## Os04g0683100 Pre-mRNA cleavage factor Im 25 kDa subunit in Oryza sativa

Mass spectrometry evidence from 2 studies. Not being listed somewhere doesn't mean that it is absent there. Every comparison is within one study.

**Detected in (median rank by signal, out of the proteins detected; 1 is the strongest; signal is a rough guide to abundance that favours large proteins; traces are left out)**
shoot  no. 1500 of 4300 (1 study)
shoot (Oryza sativa with Rhizoctonia solani)  no. 1700 of 4300 (1 study)

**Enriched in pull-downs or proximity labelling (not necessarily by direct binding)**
pull-down from GPX1-overexpressing line vs wild type [pull-downs from native extracts of 2-week-old rice seedlings]: 4.9x (n=3)